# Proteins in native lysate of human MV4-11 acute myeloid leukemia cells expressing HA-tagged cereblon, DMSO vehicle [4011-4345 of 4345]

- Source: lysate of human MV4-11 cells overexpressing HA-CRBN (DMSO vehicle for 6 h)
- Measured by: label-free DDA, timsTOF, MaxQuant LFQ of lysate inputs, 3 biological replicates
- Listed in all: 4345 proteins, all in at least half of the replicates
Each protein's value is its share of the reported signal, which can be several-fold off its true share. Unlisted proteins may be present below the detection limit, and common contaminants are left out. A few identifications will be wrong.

SLC30A1: 11 ppm, detected in 2 of 3; GPAT4: 11 ppm, detected in 2 of 3; MRPS21: 11 ppm, detected in 2 of 3; COMMD10: 11 ppm, detected in 2 of 3; URB1: 11 ppm; TRIAP1: 11 ppm; ATG16L1: 11 ppm, detected in 2 of 3; NUB1: 11 ppm; AKAP11: 11 ppm, detected in 2 of 3; ABCC4: 11 ppm, detected in 2 of 3; ANKRD44: 11 ppm, detected in 2 of 3; INTS10: 11 ppm, detected in 2 of 3; NAA16: 11 ppm, detected in 2 of 3; LENG8: 11 ppm, detected in 2 of 3; MTMR6: 11 ppm.
MED16: 11 ppm, detected in 2 of 3; TSSC4: 11 ppm, detected in 2 of 3; MRTFA: 11 ppm, detected in 2 of 3; LMBRD2: 11 ppm, detected in 2 of 3; NDRG3: 11 ppm; MCCC1: 11 ppm; BRD2: 11 ppm, detected in 2 of 3; ALG9: 11 ppm, detected in 2 of 3; KDSR: 11 ppm, detected in 2 of 3; MAPK9: 11 ppm; CDK8: 11 ppm, detected in 2 of 3; NFXL1: 11 ppm; GTF2H2C/GTF2H2: 11 ppm; PIP4P1: 11 ppm, detected in 2 of 3; MTCH1: 11 ppm.
STRIP1: 11 ppm, detected in 2 of 3; ATP6V0A1: 11 ppm, detected in 2 of 3; MAN2A1: 11 ppm, detected in 2 of 3; PINX1: 11 ppm, detected in 2 of 3; RIOX2: 11 ppm, detected in 2 of 3; HTD2: 11 ppm; GATC: 11 ppm, detected in 2 of 3; ZC3H7A: 11 ppm; TMEM209: 11 ppm, detected in 2 of 3; HELLS: 11 ppm; VPS18: 11 ppm, detected in 2 of 3; YPEL5: 11 ppm, detected in 2 of 3; CTSH: 11 ppm, detected in 2 of 3; DESI1: 11 ppm, detected in 2 of 3; DHRS4: 11 ppm, detected in 2 of 3.
RFX1: 11 ppm, detected in 2 of 3; PLD6: 11 ppm, detected in 2 of 3; ARMC8: 11 ppm; CDKAL1: 11 ppm, detected in 2 of 3; GIPC1: 11 ppm, detected in 2 of 3; FCHSD2: 10 ppm, detected in 2 of 3; SMARCA2: 10 ppm, detected in 2 of 3; AIDA: 10 ppm; UGDH: 10 ppm, detected in 2 of 3; GEMIN8: 10 ppm, detected in 2 of 3; KDM4B: 10 ppm, detected in 2 of 3; AAK1: 10 ppm, detected in 2 of 3; GTF3C2: 10 ppm, detected in 2 of 3; OXR1: 10 ppm, detected in 2 of 3; SPATS2L: 10 ppm.
RARS2: 10 ppm, detected in 2 of 3; MTM1: 10 ppm, detected in 2 of 3; GALNT6: 10 ppm, detected in 2 of 3; DNAJC10: 10 ppm, detected in 2 of 3; KIAA1143: 10 ppm, detected in 2 of 3; GTF3C4: 10 ppm, detected in 2 of 3; MAP3K1: 10 ppm, detected in 2 of 3; JMJD1C: 10 ppm; SMARCD1: 10 ppm; BRCA2: 10 ppm, detected in 2 of 3; EML3: 10 ppm, detected in 2 of 3; EML2: 10 ppm, detected in 2 of 3; CNOT7: 10 ppm, detected in 2 of 3; NAGPA: 10 ppm, detected in 2 of 3; WDR91: 10 ppm, detected in 2 of 3.
ASCC1: 10 ppm, detected in 2 of 3; TRIP4: 10 ppm; CRAT: 10 ppm, detected in 2 of 3; TFAP4: 10 ppm; RABEP2: 10 ppm; ANAPC5: 10 ppm, detected in 2 of 3; NGLY1: 9.9 ppm, detected in 2 of 3; DPH6: 9.9 ppm, detected in 2 of 3; NOM1: 9.9 ppm; EFL1: 9.9 ppm, detected in 2 of 3; TJP2: 9.9 ppm; RHOF: 9.8 ppm, detected in 2 of 3; GALNS: 9.8 ppm, detected in 2 of 3; ZFAND1: 9.8 ppm; QSOX2: 9.7 ppm, detected in 2 of 3.
TPST2: 9.7 ppm; POLR3E: 9.7 ppm, detected in 2 of 3; PDPR: 9.7 ppm, detected in 2 of 3; SARAF: 9.7 ppm, detected in 2 of 3; PIGK: 9.7 ppm, detected in 2 of 3; OGA: 9.6 ppm, detected in 2 of 3; CEP131: 9.6 ppm; PLEKHF2: 9.6 ppm, detected in 2 of 3; PTPN9: 9.6 ppm; JAK1: 9.6 ppm, detected in 2 of 3; AGAP3: 9.6 ppm, detected in 2 of 3; PSME4: 9.6 ppm; CBLL1: 9.6 ppm, detected in 2 of 3; PATL1: 9.5 ppm; ACOT2: 9.5 ppm, detected in 2 of 3.
AAMDC: 9.5 ppm; NHLRC2: 9.4 ppm, detected in 2 of 3; DCAF8: 9.4 ppm; MFN1: 9.4 ppm, detected in 2 of 3; TRAPPC8: 9.4 ppm, detected in 2 of 3; BLOC1S4: 9.3 ppm, detected in 2 of 3; BOLA3: 9.3 ppm, detected in 2 of 3; FLCN: 9.3 ppm, detected in 2 of 3; MED24: 9.2 ppm, detected in 2 of 3; AFTPH: 9.2 ppm, detected in 2 of 3; C17orf75: 9.2 ppm; RNASEL: 9.2 ppm, detected in 2 of 3; TRRAP: 9.2 ppm, detected in 2 of 3; CERT1: 9.2 ppm, detected in 2 of 3; ZZEF1: 9.1 ppm, detected in 2 of 3.
ANAPC1: 9.1 ppm, detected in 2 of 3; KMT2A: 9.1 ppm, detected in 2 of 3; CHUK: 9.1 ppm, detected in 2 of 3; SEPHS2: 9.1 ppm, detected in 2 of 3; CUX1: 9.1 ppm, detected in 2 of 3; ELP4: 9 ppm, detected in 2 of 3; CUSTOS: 9 ppm, detected in 2 of 3; SRR: 8.9 ppm; WDR11: 8.9 ppm, detected in 2 of 3; PLCB2: 8.9 ppm, detected in 2 of 3; APP: 8.9 ppm; DOLPP1: 8.9 ppm, detected in 2 of 3; INPP1: 8.9 ppm, detected in 2 of 3; TRAPPC11: 8.9 ppm, detected in 2 of 3; PYROXD1: 8.9 ppm, detected in 2 of 3.
FLOT2: 8.8 ppm, detected in 2 of 3; CHD3: 8.8 ppm, detected in 2 of 3; FHL3: 8.8 ppm; TOE1: 8.8 ppm, detected in 2 of 3; DCAKD: 8.7 ppm, detected in 2 of 3; SIPA1: 8.7 ppm, detected in 2 of 3; TRAPPC9: 8.7 ppm, detected in 2 of 3; UBAP1: 8.7 ppm, detected in 2 of 3; TBC1D2B: 8.7 ppm, detected in 2 of 3; HAUS7: 8.7 ppm, detected in 2 of 3; HIP1: 8.7 ppm, detected in 2 of 3; NOL8: 8.7 ppm, detected in 2 of 3; METTL14: 8.7 ppm, detected in 2 of 3; DHX33: 8.7 ppm, detected in 2 of 3; INTS2: 8.7 ppm, detected in 2 of 3.
SKP2: 8.7 ppm, detected in 2 of 3; NR3C1: 8.6 ppm; BAG5: 8.6 ppm; NCF1/NCF1B/NCF1C: 8.6 ppm, detected in 2 of 3; URB2: 8.6 ppm, detected in 2 of 3; RDH13: 8.6 ppm; XPO6: 8.6 ppm; POLR3F: 8.5 ppm, detected in 2 of 3; MAEA: 8.5 ppm; ZNF24: 8.5 ppm, detected in 2 of 3; CLSPN: 8.5 ppm; NMNAT1: 8.4 ppm; CDC16: 8.4 ppm; CKAP2: 8.3 ppm, detected in 2 of 3; PTPN23: 8.3 ppm, detected in 2 of 3.
CDCA5: 8.3 ppm; WASF1: 8.3 ppm; NOMO1: 8.2 ppm, detected in 2 of 3; ARIH2: 8.2 ppm, detected in 2 of 3; CTNND1: 8.2 ppm, detected in 2 of 3; WWP2: 8.2 ppm, detected in 2 of 3; SETDB1: 8.2 ppm, detected in 2 of 3; TCF25: 8.1 ppm, detected in 2 of 3; TEX2: 8.1 ppm; MTMR9: 8.1 ppm, detected in 2 of 3; WDCP: 8 ppm, detected in 2 of 3; LRRC8A: 7.9 ppm; RDH14: 7.9 ppm, detected in 2 of 3; ZNF629: 7.9 ppm, detected in 2 of 3; LRRC41: 7.8 ppm, detected in 2 of 3.
WDR54: 7.8 ppm, detected in 2 of 3; BLOC1S1: 7.8 ppm, detected in 2 of 3; TONSL: 7.8 ppm, detected in 2 of 3; RNF167: 7.8 ppm, detected in 2 of 3; CMTR1: 7.8 ppm, detected in 2 of 3; LIMD1: 7.7 ppm, detected in 2 of 3; COG7: 7.7 ppm, detected in 2 of 3; SP110: 7.7 ppm, detected in 2 of 3; MIDEAS: 7.7 ppm, detected in 2 of 3; TTC7A: 7.6 ppm, detected in 2 of 3; RAP2C/RAP2A: 7.6 ppm, detected in 2 of 3; CHEK2: 7.5 ppm, detected in 2 of 3; GBP2: 7.5 ppm; PANK4: 7.5 ppm, detected in 2 of 3; POLR2M: 7.5 ppm.
POLR3C: 7.5 ppm; RASA3: 7.4 ppm, detected in 2 of 3; KLC2: 7.4 ppm, detected in 2 of 3; FBXO9: 7.4 ppm, detected in 2 of 3; PMF1: 7.4 ppm, detected in 2 of 3; HMCES: 7.4 ppm, detected in 2 of 3; SDE2: 7.3 ppm; IP6K1: 7.3 ppm, detected in 2 of 3; HEATR6: 7.3 ppm, detected in 2 of 3; AKAP1: 7.3 ppm, detected in 2 of 3; CRELD2: 7.2 ppm; IFRD2: 7.2 ppm, detected in 2 of 3; PCCB: 7.2 ppm, detected in 2 of 3; Q6ZSR9 (Uncharacterized protein FLJ45252): 7.2 ppm; MICU2: 7.2 ppm.
ANKRD28: 7.1 ppm, detected in 2 of 3; ERICH1: 7.1 ppm, detected in 2 of 3; ATP2C1: 7.1 ppm, detected in 2 of 3; RABGEF1: 7.1 ppm, detected in 2 of 3; SMIM12: 6.9 ppm; ANAPC4: 6.9 ppm, detected in 2 of 3; EHMT2: 6.9 ppm, detected in 2 of 3; BAK1: 6.9 ppm, detected in 2 of 3; ACTR5: 6.9 ppm, detected in 2 of 3; STAT2: 6.9 ppm, detected in 2 of 3; MYBPH: 6.9 ppm, detected in 2 of 3; CCNC: 6.9 ppm, detected in 2 of 3; TARBP1: 6.9 ppm, detected in 2 of 3; ARSA: 6.9 ppm, detected in 2 of 3; SDSL: 6.9 ppm, detected in 2 of 3.
MED11: 6.9 ppm, detected in 2 of 3; GALK2: 6.8 ppm, detected in 2 of 3; PTCD1: 6.8 ppm, detected in 2 of 3; USP16: 6.8 ppm, detected in 2 of 3; CDC40: 6.8 ppm, detected in 2 of 3; TMEM147: 6.8 ppm, detected in 2 of 3; RFXAP: 6.8 ppm; TTK: 6.8 ppm, detected in 2 of 3; RNF214: 6.7 ppm; PCGF1: 6.7 ppm, detected in 2 of 3; COG1: 6.7 ppm, detected in 2 of 3; PCCA: 6.7 ppm, detected in 2 of 3; TCIRG1: 6.7 ppm, detected in 2 of 3; SMYD2: 6.7 ppm, detected in 2 of 3; RMC1: 6.7 ppm, detected in 2 of 3.
GOLGB1: 6.6 ppm; COX19: 6.6 ppm, detected in 2 of 3; BTBD2: 6.6 ppm, detected in 2 of 3; UTP25: 6.6 ppm, detected in 2 of 3; USP32: 6.5 ppm, detected in 2 of 3; ANKRD40: 6.5 ppm, detected in 2 of 3; ENDOG: 6.5 ppm, detected in 2 of 3; SPDL1: 6.5 ppm, detected in 2 of 3; CCDC127: 6.5 ppm, detected in 2 of 3; APOBEC3G: 6.5 ppm, detected in 2 of 3; GPALPP1: 6.5 ppm, detected in 2 of 3; TNFAIP8: 6.4 ppm, detected in 2 of 3; MORC2: 6.3 ppm, detected in 2 of 3; HERC2: 6.3 ppm; DCTN4: 6.3 ppm, detected in 2 of 3.
MARK3: 6.3 ppm, detected in 2 of 3; KNTC1: 6.2 ppm, detected in 2 of 3; CCDC93: 6.2 ppm; CSF2RA: 6.2 ppm; SETD1A: 6.2 ppm, detected in 2 of 3; CRADD: 6.2 ppm; ZCCHC8: 6.1 ppm, detected in 2 of 3; L2HGDH: 6.1 ppm, detected in 2 of 3; ARIH1: 6.1 ppm, detected in 2 of 3; ICOSLG: 6.1 ppm, detected in 2 of 3; R3HDM1: 6 ppm, detected in 2 of 3; PDPK1: 6 ppm, detected in 2 of 3; BECN1: 6 ppm, detected in 2 of 3; POLR3A: 6 ppm, detected in 2 of 3; CIP2A: 5.7 ppm, detected in 2 of 3.
FBXL18: 5.7 ppm, detected in 2 of 3; LY75: 5.7 ppm, detected in 2 of 3; SRPK2: 5.7 ppm, detected in 2 of 3; TOR2A: 5.6 ppm, detected in 2 of 3; LRCH3: 5.6 ppm, detected in 2 of 3; LACTB: 5.6 ppm, detected in 2 of 3; VAV2: 5.6 ppm, detected in 2 of 3; TGS1: 5.5 ppm, detected in 2 of 3; C11orf68: 5.5 ppm, detected in 2 of 3; TAF2: 5.4 ppm, detected in 2 of 3; GUF1: 5.3 ppm, detected in 2 of 3; SHTN1: 5.2 ppm, detected in 2 of 3; EEF2K: 5.2 ppm, detected in 2 of 3; DDX28: 5.1 ppm, detected in 2 of 3; VCPIP1: 5.1 ppm.
PIK3CD: 5.1 ppm, detected in 2 of 3; ETNK1: 5 ppm, detected in 2 of 3; RSF1: 5 ppm, detected in 2 of 3; LPP: 4.9 ppm, detected in 2 of 3; MPHOSPH8: 4.9 ppm, detected in 2 of 3; CGREF1: 4.8 ppm, detected in 2 of 3; MECR: 4.8 ppm, detected in 2 of 3; TRIM56: 4.8 ppm, detected in 2 of 3; RECQL4: 4.8 ppm, detected in 2 of 3; LRRC14: 4.7 ppm, detected in 2 of 3; UTP15: 4.6 ppm, detected in 2 of 3; HPS3: 4.6 ppm, detected in 2 of 3; CBL: 4.6 ppm, detected in 2 of 3; PITPNC1: 4.5 ppm; DHX40: 4.4 ppm, detected in 2 of 3.
NFX1: 4.4 ppm, detected in 2 of 3; ARHGAP35: 4.4 ppm, detected in 2 of 3; DTNA: 4.2 ppm, detected in 2 of 3; KIF20A: 4 ppm, detected in 2 of 3; PNPLA6: 4 ppm, detected in 2 of 3; CAMKK1: 4 ppm, detected in 2 of 3; ORC5: 4 ppm, detected in 2 of 3; SGPL1: 4 ppm, detected in 2 of 3; MED12: 3.8 ppm, detected in 2 of 3; ARID2: 3.8 ppm, detected in 2 of 3; FAM118A: 3.8 ppm, detected in 2 of 3; GTSE1: 3.8 ppm, detected in 2 of 3; SINHCAF: 3.7 ppm, detected in 2 of 3; TRNAU1AP: 3.6 ppm, detected in 2 of 3; MTMR12: 3.6 ppm, detected in 2 of 3.
ATR: 3.6 ppm, detected in 2 of 3; SDR39U1: 3.5 ppm, detected in 2 of 3; ITPR1: 3.4 ppm; COL1A1: 3.4 ppm, detected in 2 of 3; ABL1: 3.4 ppm, detected in 2 of 3; AFG2B: 3.2 ppm, detected in 2 of 3; TRIM27: 3.2 ppm, detected in 2 of 3; FNBP4: 3.2 ppm, detected in 2 of 3; FBXO11: 3.1 ppm, detected in 2 of 3; ATP6V0A2: 3.1 ppm, detected in 2 of 3; WDR26: 2.9 ppm; ATP13A3: 2.9 ppm, detected in 2 of 3; NPC1: 2.9 ppm; MON1B: 2.9 ppm, detected in 2 of 3; ADARB1: 2.5 ppm, detected in 2 of 3.
POLR3B: 2.4 ppm, detected in 2 of 3; BIRC6: 2.2 ppm, detected in 2 of 3; DCAF1: 1.8 ppm, detected in 2 of 3; FOXRED2: 1.7 ppm, detected in 2 of 3; DOCK11: 0.58 ppm, detected in 2 of 3.